## RH7 DEAD-box ATP-dependent RNA helicase 7 in Arabidopsis thaliana

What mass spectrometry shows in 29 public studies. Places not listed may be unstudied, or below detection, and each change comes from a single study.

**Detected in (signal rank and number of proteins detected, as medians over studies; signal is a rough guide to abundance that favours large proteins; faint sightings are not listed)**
• whole plant: #1400 of 7100 (2 studies, 1000 to 1800)
• mature pollen: #1300 of 3700 (1 study)
• embryo: #950 of 1900 (1 study)
• seed: #2300 of 7800 (1 study)
• cultured cells: #2100 of 5100 (2 studies, 1600 to 2600)
• root: #2200 of 5700 (6 studies, 1400 to 3300)
• seedling: #2200 of 4900 (9 studies, middle half 1200 to 2500)
• shoot: #2500 of 4400 (3 studies, 1800 to 3400)
• cell suspension culture: #2800 of 4800 (1 study)

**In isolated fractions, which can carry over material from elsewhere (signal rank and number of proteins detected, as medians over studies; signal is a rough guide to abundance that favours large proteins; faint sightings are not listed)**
• root, plasma membrane: #550 of 4800 (1 study)
• inflorescence, nuclei-enriched extract: #660 of 3200 (1 study)
• cultured cells, clathrin-coated vesicles: #910 of 3400 (1 study)

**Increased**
• Arabidopsis thaliana suspension cell cultures | phosphate vs phosphate-starved | 7.1-fold (n=4)
• Arabidopsis thaliana suspension cell cultures | phosphite vs phosphate-starved | 3.7-fold (n=4)
• Arabidopsis thaliana suspension cell cultures | phosphate vs phosphite | 1.9-fold (n=4)
• leaves of hydroponically grown Arabidopsis thaliana plants carrying dexamethasone-inducible HvCKX2 (DEX:CKX) | cold (5 °C, 7 days) at low light vs 20 °C at standard light, both with dexamethasone | 3.4-fold
• roots of 14-day-old Arabidopsis thaliana seedlings grown on MS Gelzan plates | proUBQ10::sfGFP-MfnG (OMY-producing) vs wild type | 1.9-fold (n=3)
• seeds of Arabidopsis thaliana accession Col-0 | imbibed (48 h) vs after-ripened seeds, monosomal fraction | 4.2-fold (n=3)
• seeds of Arabidopsis thaliana accession Col-0 | imbibed (48 h) vs freshly harvested seeds, polysomal fraction | 6.2-fold (n=3)
• whole seedlings of Arabidopsis thaliana Col-0 grown 3 days in the dark | 24 h white light vs 0 h (etiolated) | 8.8-fold (n=3)
• whole seedlings of Arabidopsis thaliana Col-0 grown 3 days in the dark | 48 h white light vs 0 h (etiolated) | 22-fold (n=3)
• whole seedlings of Arabidopsis thaliana Col-0 grown 3 days in the dark | 72 h white light vs 0 h (etiolated) | 46-fold (n=3)
• whole seedlings of Arabidopsis thaliana Col-0 grown 3 days in the dark | 96 h white light vs 0 h (etiolated) | 41-fold (n=3)
• shoots of 14-day-old Arabidopsis thaliana seedlings grown on MS Gelzan plates | proUBQ10::sfGFP-MfnG (OMY-producing) vs wild type | 1.8-fold (n=3)

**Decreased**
• seeds of Arabidopsis thaliana accession Cvi-0 vs seeds of Arabidopsis thaliana accession Col-0 | Cvi-0 vs Col-0, imbibed seeds, monosomal fraction | 3.5-fold (n=3)
• seeds of Arabidopsis thaliana accession Cvi-0 vs seeds of Arabidopsis thaliana accession Col-0 | Cvi-0 vs Col-0, imbibed seeds, polysomal fraction | 2.2-fold (n=3)
• 3-day-old Arabidopsis thaliana seedlings | bpg2-2 mutant vs wild type | 2-fold (n=3)
• 3-day-old Arabidopsis thaliana seedlings | heterozygous uS10c deletion vs wild type | 3.6-fold (n=3)
• 3-day-old Arabidopsis thaliana seedlings | bpg2 mutant with heterozygous uS10c deletion vs wild type | 1.8-fold (n=3)
• 15-day-old Arabidopsis thaliana Col-0 seedlings grown on MS agar with 1% sucrose | cycloheximide (24 h) vs no cycloheximide (24 h), wild type | 1.9-fold (n=5)
• 8-day-old dark-grown seedlings of Arabidopsis thaliana | lon1-1 mutant vs wild type Col-0 | 1.5-fold (n=3)
• Arabidopsis thaliana cell suspension cultures | light-grown vs dark-grown | 1.7-fold (n=4)
• Arabidopsis thaliana Col-0 plants | nitrogen starvation vs control with nitrogen | 8.1-fold (n=4)
• Arabidopsis thaliana plants | nitrogen starvation vs control with nitrogen, in atg5 knockout | 8.2-fold (n=4)
• Arabidopsis thaliana plants | carbon starvation vs control with carbon, in atg7 knockout | 5.4-fold (n=4)
• Arabidopsis thaliana plants | nitrogen starvation vs control with nitrogen, in atg7 knockout | 7.6-fold (n=4); this study has 2 more such comparisons

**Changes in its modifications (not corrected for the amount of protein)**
• S40 and/or S42 phosphorylation (Q39189): Arabidopsis thaliana suspension cell cultures | phosphate vs phosphate-starved | 3.6-fold higher (n=4)
• S40 and/or S42 phosphorylation (Q39189): Arabidopsis thaliana suspension cell cultures | phosphite vs phosphate-starved | 4.9-fold higher (n=3)